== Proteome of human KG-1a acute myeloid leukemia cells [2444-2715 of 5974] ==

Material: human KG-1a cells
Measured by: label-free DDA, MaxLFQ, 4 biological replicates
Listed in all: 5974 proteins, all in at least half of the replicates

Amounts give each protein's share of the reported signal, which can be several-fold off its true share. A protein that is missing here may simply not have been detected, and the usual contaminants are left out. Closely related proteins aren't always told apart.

Serine/threonine-protein kinase Chk1 (CHEK1) [O14757]: 47 ppm; Lipid droplet-regulating VLDL assembly factor AUP1 (AUP1) [Q9Y679]: 47 ppm; DNA-directed RNA polymerase I subunit RPA34 (POLR1G) [O15446]: 47 ppm; Crooked neck-like protein 1 (CRNKL1) [Q9BZJ0]: 47 ppm; RNA polymerase-associated protein LEO1 (LEO1) [Q8WVC0]: 47 ppm; Large ribosomal subunit protein uL13m (MRPL13) [Q9BYD1]: 47 ppm; Ribosomal protein eS27-like (RPS27L) [Q71UM5]: 47 ppm; AP2-associated protein kinase 1 (AAK1) [Q2M2I8]: 47 ppm; Lys-63-specific deubiquitinase BRCC36 (BRCC3) [P46736]: 47 ppm; A-kinase anchor protein 9 (AKAP9) [Q99996]: 47 ppm; Oxidized purine nucleoside triphosphate hydrolase (NUDT1) [P36639]: 47 ppm; Metaxin-2 (MTX2) [O75431]: 47 ppm; Protein DDI1 homolog 2 (DDI2) [Q5TDH0]: 47 ppm; YTH domain-containing protein 1 (YTHDC1) [Q96MU7]: 47 ppm; DNA polymerase delta subunit 3 (POLD3) [Q15054]: 47 ppm; Vacuolar protein-sorting-associated protein 25 (VPS25) [Q9BRG1]: 47 ppm; Pogo transposable element with ZNF domain (POGZ) [Q7Z3K3]: 47 ppm.
General transcription and DNA repair factor IIH helicase subunit XPD (ERCC2) [P18074]: 47 ppm; Large ribosomal subunit protein uL11m (MRPL11) [Q9Y3B7]: 47 ppm; Tetraspanin-13 (TSPAN13) [O95857]: 47 ppm; Probable ATP-dependent RNA helicase DDX52 (DDX52) [Q9Y2R4]: 47 ppm; Synaptophysin-like protein 1 (SYPL1) [Q16563]: 47 ppm; FK506-binding protein 15 (FKBP15) [Q5T1M5]: 47 ppm; E3 ubiquitin-protein ligase TRIM33 (TRIM33) [Q9UPN9]: 47 ppm; HIRA-interacting protein 3 (HIRIP3) [Q9BW71]: 47 ppm; Dolichyl-phosphate beta-glucosyltransferase (ALG5) [Q9Y673]: 47 ppm; Membrane-bound acylglycerophosphatidylinositol O-acyltransferase MBOAT7 (MBOAT7) [Q96N66]: 47 ppm; Nucleoporin SEH1 (SEH1L) [Q96EE3]: 47 ppm; Erlin-1 (ERLIN1) [O75477]: 47 ppm; NADH dehydrogenase [ubiquinone] 1 subunit C2 (NDUFC2/NDUFC2-KCTD14) [O95298]: 47 ppm; p21-activated protein kinase-interacting protein 1 (PAK1IP1) [Q9NWT1]: 47 ppm; Zinc finger CCHC domain-containing protein 8 (ZCCHC8) [Q6NZY4]: 47 ppm; General transcription factor 3C polypeptide 4 (GTF3C4) [Q9UKN8]: 47 ppm; Phosphatidylinositol 3,4,5-trisphosphate 5-phosphatase 2 (INPPL1) [O15357]: 47 ppm.
Probable cysteine--tRNA ligase, mitochondrial (CARS2) [Q9HA77]: 47 ppm; cAMP-regulated phosphoprotein 19 (ARPP19) [P56211]: 47 ppm; Rotatin (RTTN) [Q86VV8]: 47 ppm; EKC/KEOPS complex subunit TP53RK (TP53RK) [Q96S44]: 46 ppm; UPF0696 protein C11orf68 (C11orf68) [Q9H3H3]: 46 ppm; Thioredoxin domain-containing protein 9 (TXNDC9) [O14530]: 46 ppm; Mitogen-activated protein kinase kinase kinase 7 (MAP3K7) [O43318]: 46 ppm; A-kinase anchor protein 1, mitochondrial (AKAP1) [Q92667]: 46 ppm; Serine/threonine-protein kinase Nek7 (NEK7) [Q8TDX7]: 46 ppm; Protein furry homolog-like (FRYL) [O94915]: 46 ppm; E3 ubiquitin-protein ligase CBL (CBL) [P22681]: 46 ppm; Protein NDRG3 (NDRG3) [Q9UGV2]: 46 ppm; Tuftelin-interacting protein 11 (TFIP11) [Q9UBB9]: 46 ppm; Mitochondrial inner membrane m-AAA protease component paraplegin (SPG7) [Q9UQ90]: 46 ppm; Cytosolic iron-sulfur assembly component 2B (CIAO2B) [Q9Y3D0]: 46 ppm; Interferon-induced transmembrane protein 3 (IFITM3) [Q01628]: 46 ppm; Talin-2 (TLN2) [Q9Y4G6]: 46 ppm.
La-related protein 4 (LARP4) [Q71RC2]: 46 ppm; DNA-directed RNA polymerase I subunit RPA49 (POLR1E) [Q9GZS1]: 46 ppm; Ribosome maturation protein SBDS (SBDS) [Q9Y3A5]: 46 ppm; Cytosolic Fe-S cluster assembly factor NUBP2 (NUBP2) [Q9Y5Y2]: 46 ppm; Rho guanine nucleotide exchange factor 7 (ARHGEF7) [Q14155]: 46 ppm; PCI domain-containing protein 2 (PCID2) [Q5JVF3]: 46 ppm; Destrin (DSTN) [P60981]: 46 ppm; Ras-related protein Rab-11B (RAB11B) [Q15907]: 46 ppm; Stromal membrane-associated protein 2 (SMAP2) [Q8WU79]: 46 ppm; Protein CMSS1 (CMSS1) [Q9BQ75]: 46 ppm; Ubiquitin-like protein ISG15 (ISG15) [P05161]: 46 ppm; A-kinase anchor protein 8-like (AKAP8L) [Q9ULX6]: 46 ppm; [F-actin]-monooxygenase MICAL1 (MICAL1) [Q8TDZ2]: 46 ppm; CTD small phosphatase-like protein 2 (CTDSPL2) [Q05D32]: 46 ppm; AP-3 complex subunit mu-1 (AP3M1) [Q9Y2T2]: 46 ppm; ADP-ribosylhydrolase ARH3 (ADPRS) [Q9NX46]: 46 ppm; Torsin-3A (TOR3A) [Q9H497]: 46 ppm.
Vacuolar protein sorting-associated protein 11 homolog (VPS11) [Q9H270]: 46 ppm; SWI/SNF-related matrix-associated actin-dependent regulator of chromatin subfamily B member 1 (SMARCB1) [Q12824]: 46 ppm; Beta-glucuronidase (GUSB) [P08236]: 46 ppm; Splicing factor, suppressor of white-apricot homolog (SFSWAP) [Q12872]: 46 ppm; Inhibitor of nuclear factor kappa-B kinase subunit beta (IKBKB) [O14920]: 46 ppm; Small ribosomal subunit protein mS25 (MRPS25) [P82663]: 46 ppm; Nucleobindin-1 (NUCB1) [Q02818]: 46 ppm; Exocyst complex component 3 (EXOC3) [O60645]: 45 ppm; Golgin subfamily A member 2 (GOLGA2) [Q08379]: 45 ppm; 2-iminobutanoate/2-iminopropanoate deaminase (RIDA) [P52758]: 45 ppm; Protein strawberry notch homolog 1 (SBNO1) [A3KN83]: 45 ppm; Proteasomal ATPase-associated factor 1 (PAAF1) [Q9BRP4]: 45 ppm; Protein FAM91A1 (FAM91A1) [Q658Y4]: 45 ppm; Kinesin-like protein KIF22 (KIF22) [Q14807]: 45 ppm; Geranylgeranyl transferase type-2 subunit alpha (RABGGTA) [Q92696]: 45 ppm; Small ribosomal subunit protein bS16m (MRPS16) [Q9Y3D3]: 45 ppm; La-related protein 7 (LARP7) [Q4G0J3]: 45 ppm.
Glycogen phosphorylase, liver form (PYGL) [P06737]: 45 ppm; DNA polymerase alpha subunit B (POLA2) [Q14181]: 45 ppm; Asparaginyl-tRNA synthetase (NARS2) [Q96I59]: 45 ppm; Chromobox protein homolog 1 (CBX1) [P83916]: 45 ppm; RNA-binding protein 27 (RBM27) [Q9P2N5]: 45 ppm; Mitochondrial carnitine/acylcarnitine carrier protein (SLC25A20) [O43772]: 45 ppm; Pyrroline-5-carboxylate reductase 3 (PYCR3) [Q53H96]: 45 ppm; ATP-dependent RNA helicase DHX8 (DHX8) [Q14562]: 45 ppm; Guanine nucleotide-binding protein-like 3-like protein (GNL3L) [Q9NVN8]: 45 ppm; SWI/SNF-related matrix-associated actin-dependent regulator of chromatin subfamily A member 2 (SMARCA2) [P51531]: 45 ppm; ADP-ribosylation factor GTPase-activating protein 1 (ARFGAP1) [Q8N6T3]: 45 ppm; Sorting nexin-12 (SNX12) [Q9UMY4]: 45 ppm; UBX domain-containing protein 4 (UBXN4) [Q92575]: 45 ppm; Large ribosomal subunit protein mL50 (MRPL50) [Q8N5N7]: 45 ppm; Inositol hexakisphosphate and diphosphoinositol-pentakisphosphate kinase 2 (PPIP5K2) [O43314]: 45 ppm; ATP-dependent DNA helicase Q5 (RECQL5) [O94762]: 45 ppm; Protein numb homolog (NUMB) [P49757]: 45 ppm.
AP-3 complex subunit sigma-1 (AP3S1) [Q92572]: 45 ppm; Ras-related protein Ral-A (RALA) [P11233]: 44 ppm; Hsp70-binding protein 1 (HSPBP1) [Q9NZL4]: 44 ppm; Pre-mRNA-splicing factor ISY1 homolog (ISY1) [Q9ULR0]: 44 ppm; Ras-related protein Rab-18 (RAB18) [Q9NP72]: 44 ppm; DNA mismatch repair protein Msh3 (MSH3) [P20585]: 44 ppm; Lysosomal acid glucosylceramidase (GBA1) [P04062]: 44 ppm; Sigma intracellular receptor 2 (TMEM97) [Q5BJF2]: 44 ppm; Ras-related protein Rab-8B (RAB8B) [Q92930]: 44 ppm; Phosphomannomutase 2 (PMM2) [O15305]: 44 ppm; N-acetyl-D-glucosamine kinase (NAGK) [Q9UJ70]: 44 ppm; Calcineurin B homologous protein 1 (CHP1) [Q99653]: 44 ppm; ETS-related transcription factor Elf-1 (ELF1) [P32519]: 44 ppm; Tyrosine-protein phosphatase non-receptor type 23 (PTPN23) [Q9H3S7]: 44 ppm; Lymphoid-specific helicase (HELLS) [Q9NRZ9]: 44 ppm; Retinol dehydrogenase 11 (RDH11) [Q8TC12]: 44 ppm; Interleukin-18 (IL18) [Q14116]: 44 ppm.
Ubiquitin-conjugating enzyme E2 T (UBE2T) [Q9NPD8]: 44 ppm; Ribosomal protein S6 kinase alpha-4 (RPS6KA4) [O75676]: 44 ppm; 4'-phosphopantetheine phosphatase (PANK4) [Q9NVE7]: 44 ppm; Nucleolar protein 10 (NOL10) [Q9BSC4]: 44 ppm; Disks large-associated protein 5 (DLGAP5) [Q15398]: 44 ppm; Translocator protein (TSPO) [P30536]: 44 ppm; NADH dehydrogenase [ubiquinone] 1 alpha subcomplex assembly factor 4 (NDUFAF4) [Q9P032]: 43 ppm; Carnitine O-palmitoyltransferase 2, mitochondrial (CPT2) [P23786]: 43 ppm; NADH dehydrogenase [ubiquinone] 1 alpha subcomplex subunit 2 (NDUFA2) [O43678]: 43 ppm; Protein LSM12 (LSM12) [Q3MHD2]: 43 ppm; Glucosamine 6-phosphate N-acetyltransferase (GNPNAT1) [Q96EK6]: 43 ppm; Histone chaperone ASF1A (ASF1A) [Q9Y294]: 43 ppm; Elongation factor-like GTPase 1 (EFL1) [Q7Z2Z2]: 43 ppm; 45 kDa calcium-binding protein (SDF4) [Q9BRK5]: 43 ppm; Neudesin (NENF) [Q9UMX5]: 43 ppm; Tonsoku-like protein (TONSL) [Q96HA7]: 43 ppm; Coiled-coil domain-containing protein 43 (CCDC43) [Q96MW1]: 43 ppm.
Nucleosome-remodeling factor subunit BPTF (BPTF) [Q12830]: 43 ppm; Craniofacial development protein 1 (CFDP1) [Q9UEE9]: 43 ppm; Phospholipid hydroperoxide glutathione peroxidase GPX4 (GPX4) [P36969]: 43 ppm; Kinesin-like protein KIFC1 (KIFC1) [Q9BW19]: 43 ppm; Superkiller complex protein 3 (SKIC3) [Q6PGP7]: 43 ppm; Large ribosomal subunit protein mL44 (MRPL44) [Q9H9J2]: 43 ppm; Oxaloacetate tautomerase FAHD1, mitochondrial (FAHD1) [Q6P587]: 43 ppm; Derlin-1 (DERL1) [Q9BUN8]: 43 ppm; Regulation of nuclear pre-mRNA domain-containing protein 2 (RPRD2) [Q5VT52]: 43 ppm; ATP-dependent RNA helicase DDX51 (DDX51) [Q8N8A6]: 43 ppm; Phosphoribosyl pyrophosphate synthase-associated protein 1 (PRPSAP1) [Q14558]: 43 ppm; Sterol-4-alpha-carboxylate 3-dehydrogenase, decarboxylating (NSDHL) [Q15738]: 43 ppm; Kinetochore protein Spc24 (SPC24) [Q8NBT2]: 43 ppm; TATA-binding protein-associated factor 172 (BTAF1) [O14981]: 43 ppm; FAD-dependent oxidoreductase domain-containing protein 1 (FOXRED1) [Q96CU9]: 43 ppm; Proteasome maturation protein (POMP) [Q9Y244]: 43 ppm; NADPH:adrenodoxin oxidoreductase, mitochondrial (FDXR) [P22570]: 43 ppm.
Nucleolar and spindle-associated protein 1 (NUSAP1) [Q9BXS6]: 43 ppm; Phosphorylase b kinase regulatory subunit beta (PHKB) [Q93100]: 43 ppm; Grancalcin (GCA) [P28676]: 43 ppm; Kynurenine--oxoglutarate transaminase 3 (KYAT3) [Q6YP21]: 43 ppm; NLR family CARD domain-containing protein 3 (NLRC3) [Q7RTR2]: 43 ppm; Aladin (AAAS) [Q9NRG9]: 43 ppm; Copper transport protein ATOX1 (ATOX1) [O00244]: 43 ppm; Chromosome transmission fidelity protein 18 homolog (CHTF18) [Q8WVB6]: 43 ppm; Glycerophosphodiester phosphodiesterase 1 (GDE1) [Q9NZC3]: 42 ppm; MORC family CW-type zinc finger protein 3 (MORC3) [Q14149]: 42 ppm; E3 ubiquitin-protein ligase UHRF2 (UHRF2) [Q96PU4]: 42 ppm; Ubiquitin-like modifier-activating enzyme 7 (UBA7) [P41226]: 42 ppm; Complement component C1q receptor (CD93) [Q9NPY3]: 42 ppm; Cyclin-T1 (CCNT1) [O60563]: 42 ppm; Exportin-4 (XPO4) [Q9C0E2]: 42 ppm; NADH dehydrogenase [ubiquinone] 1 beta subcomplex subunit 9 (NDUFB9) [Q9Y6M9]: 42 ppm; E3 ubiquitin-protein ligase RING1 (RING1) [Q06587]: 42 ppm.
Beta-1-syntrophin (SNTB1) [Q13884]: 42 ppm; Interferon-induced 35 kDa protein (IFI35) [P80217]: 42 ppm; Signal peptidase complex catalytic subunit SEC11A (SEC11A) [P67812]: 42 ppm; Syntaxin-7 (STX7) [O15400]: 42 ppm; Sequestosome-1 (SQSTM1) [Q13501]: 42 ppm; DNA-directed RNA polymerases I and III subunit RPAC2 (POLR1D) [Q9Y2S0]: 42 ppm; BRO1 domain-containing protein BROX (BROX) [Q5VW32]: 42 ppm; CDKN2A-interacting protein (CDKN2AIP) [Q9NXV6]: 42 ppm; DIS3-like exonuclease 2 (DIS3L2) [Q8IYB7]: 42 ppm; Glutathione peroxidase 1 (GPX1) [P07203]: 42 ppm; Ethanolamine-phosphate cytidylyltransferase (PCYT2) [Q99447]: 42 ppm; CCR4-NOT transcription complex subunit 3 (CNOT3) [O75175]: 42 ppm; Bromodomain-containing protein 2 (BRD2) [P25440]: 42 ppm; 5'-AMP-activated protein kinase subunit gamma-1 (PRKAG1) [P54619]: 42 ppm; Dihydropteridine reductase (QDPR) [P09417]: 42 ppm; Polyadenylate-binding protein-interacting protein 2 (PAIP2) [Q9BPZ3]: 42 ppm; TRAF3-interacting JNK-activating modulator (TRAF3IP3) [Q9Y228]: 42 ppm.
Elongation factor Ts, mitochondrial (TSFM) [P43897]: 42 ppm; Nucleoporin p58/p45 (NUP58) [Q9BVL2]: 42 ppm; Rho guanine nucleotide exchange factor 18 (ARHGEF18) [Q6ZSZ5]: 42 ppm; Serine/threonine-protein kinase RIO1 (RIOK1) [Q9BRS2]: 42 ppm; Torsin-1A-interacting protein 2 (TOR1AIP2) [Q8NFQ8]: 42 ppm; Transmembrane 9 superfamily member 4 (TM9SF4) [Q92544]: 42 ppm; Cytochrome c oxidase assembly factor 4 homolog, mitochondrial (COA4) [Q9NYJ1]: 42 ppm; Acid ceramidase (ASAH1) [Q13510]: 42 ppm; Ubiquitin-associated protein 2 (UBAP2) [Q5T6F2]: 41 ppm; Thioredoxin, mitochondrial (TXN2) [Q99757]: 41 ppm; MAP7 domain-containing protein 1 (MAP7D1) [Q3KQU3]: 41 ppm; FYVE, RhoGEF and PH domain-containing protein 3 (FGD3) [Q5JSP0]: 41 ppm; Transcription factor ETV6 (ETV6) [P41212]: 41 ppm; PSME3-interacting protein (PSME3IP1) [Q9GZU8]: 41 ppm; GRIP1-associated protein 1 (GRIPAP1) [Q4V328]: 41 ppm; Superkiller complex protein 2 (SKIC2) [Q15477]: 41 ppm; GTP-binding protein Rheb (RHEB) [Q15382]: 41 ppm.
Large ribosomal subunit protein bL19m (MRPL19) [P49406]: 41 ppm; Transmembrane protein 126A (TMEM126A) [Q9H061]: 41 ppm; Girdin (CCDC88A) [Q3V6T2]: 41 ppm; TGF-beta-activated kinase 1 and MAP3K7-binding protein 1 (TAB1) [Q15750]: 41 ppm; Protein LSM14 homolog B (LSM14B) [Q9BX40]: 41 ppm; Isochorismatase domain-containing protein 1 (ISOC1) [Q96CN7]: 41 ppm; Dimethyladenosine transferase (DIMT1) [Q9UNQ2]: 41 ppm; DNA primase small subunit (PRIM1) [P49642]: 41 ppm; NF-kappa-B essential modulator (IKBKG) [Q9Y6K9]: 40 ppm; Serine/threonine-protein phosphatase PP1-beta catalytic subunit (PPP1CB) [P62140]: 40 ppm; Pre-mRNA-splicing regulator WTAP (WTAP) [Q15007]: 40 ppm; Amyloid beta precursor like protein 2 (APLP2) [Q06481]: 40 ppm; E3 ubiquitin-protein ligase HERC2 (HERC2) [O95714]: 40 ppm; Glomulin (GLMN) [Q92990]: 40 ppm; Adenosine 5'-monophosphoramidase HINT2 (HINT2) [Q9BX68]: 40 ppm; BRISC and BRCA1-A complex member 1 (BABAM1) [Q9NWV8]: 40 ppm; RNA polymerase II subunit A C-terminal domain phosphatase SSU72 (SSU72) [Q9NP77]: 40 ppm.
3-ketoacyl-CoA thiolase, peroxisomal (ACAA1) [P09110]: 40 ppm; Leucyl-cystinyl aminopeptidase (LNPEP) [Q9UIQ6]: 40 ppm; Large ribosomal subunit protein mL66 (MRPS18A) [Q9NVS2]: 40 ppm; Mitochondrial import receptor subunit TOM7 homolog (TOMM7) [Q9P0U1]: 40 ppm; Methylthioribulose-1-phosphate dehydratase (APIP) [Q96GX9]: 40 ppm; MAP7 domain-containing protein 3 (MAP7D3) [Q8IWC1]: 40 ppm; Myosin-14 (MYH14) [Q7Z406]: 40 ppm; Runt-related transcription factor 1 (RUNX1) [Q01196]: 40 ppm; Mapk-regulated corepressor-interacting protein 1 (MCRIP1) [C9JLW8]: 40 ppm; Nibrin (NBN) [O60934]: 40 ppm; NADH dehydrogenase [ubiquinone] 1 alpha subcomplex subunit 6 (NDUFA6) [P56556]: 40 ppm; Ankyrin repeat domain-containing protein 27 (ANKRD27) [Q96NW4]: 40 ppm; Probable RNA-binding protein 19 (RBM19) [Q9Y4C8]: 40 ppm; N-acetyltaurine hydrolase (PTER) [Q96BW5]: 40 ppm; Afadin (AFDN) [P55196]: 40 ppm; Testis-expressed protein 10 (TEX10) [Q9NXF1]: 40 ppm; Integrator complex subunit 4 (INTS4) [Q96HW7]: 40 ppm.
Lysine-specific demethylase 4B (KDM4B) [O94953]: 40 ppm; Mitotic deacetylase-associated SANT domain protein (MIDEAS) [Q6PJG2]: 40 ppm; Glycogen synthase kinase-3 beta (GSK3B) [P49841]: 40 ppm; Cytochrome c oxidase assembly factor 7 (COA7) [Q96BR5]: 40 ppm; Progranulin (GRN) [P28799]: 39 ppm; Trimethylguanosine synthase (TGS1) [Q96RS0]: 39 ppm; U3 small nucleolar RNA-associated protein NOL7 (NOL7) [Q9UMY1]: 39 ppm; Exosome complex component RRP40 (EXOSC3) [Q9NQT5]: 39 ppm; DnaJ homolog subfamily C member 11 (DNAJC11) [Q9NVH1]: 39 ppm; SAP30-binding protein (SAP30BP) [Q9UHR5]: 39 ppm; Very long-chain specific acyl-CoA dehydrogenase, mitochondrial (ACADVL) [P49748]: 39 ppm; Syntaxin-5 (STX5) [Q13190]: 39 ppm; Nucleoporin Nup37 (NUP37) [Q8NFH4]: 39 ppm; Signal peptidase complex subunit 1 (SPCS1) [Q9Y6A9]: 39 ppm; Pre-rRNA-processing protein TSR1 homolog (TSR1) [Q2NL82]: 39 ppm; Solute carrier family 12 member 7 (SLC12A7) [Q9Y666]: 39 ppm; ATP-binding cassette sub-family B member 10, mitochondrial (ABCB10) [Q9NRK6]: 39 ppm.
Tetratricopeptide repeat protein 4 (TTC4) [O95801]: 39 ppm; Tether containing UBX domain for GLUT4 (ASPSCR1) [Q9BZE9]: 39 ppm; Protein SAAL1 (SAAL1) [Q96ER3]: 39 ppm; Bifunctional polynucleotide phosphatase/kinase (PNKP) [Q96T60]: 39 ppm; Ensconsin (MAP7) [Q14244]: 39 ppm; Transformer-2 protein homolog alpha (TRA2A) [Q13595]: 39 ppm; Peptidyl-prolyl cis-trans isomerase NIMA-interacting 4 (PIN4) [Q9Y237]: 39 ppm; CGG triplet repeat-binding protein 1 (CGGBP1) [Q9UFW8]: 39 ppm; Equilibrative nucleobase transporter 1 (SLC43A3) [Q8NBI5]: 39 ppm; ADP-ribosylation factor-like protein 3 (ARL3) [P36405]: 39 ppm; Intersectin-2 (ITSN2) [Q9NZM3]: 39 ppm; Developmentally-regulated GTP-binding protein 2 (DRG2) [P55039]: 39 ppm; Golgi-resident adenosine 3',5'-bisphosphate 3'-phosphatase (BPNT2) [Q9NX62]: 39 ppm; High affinity 3',5'-cyclic-AMP phosphodiesterase 7A (PDE7A) [Q13946]: 39 ppm; Protein transport protein Sec24B (SEC24B) [O95487]: 39 ppm; NF-kappa-B inhibitor beta (NFKBIB) [Q15653]: 39 ppm; G-patch domain and KOW motifs-containing protein (GPKOW) [Q92917]: 39 ppm.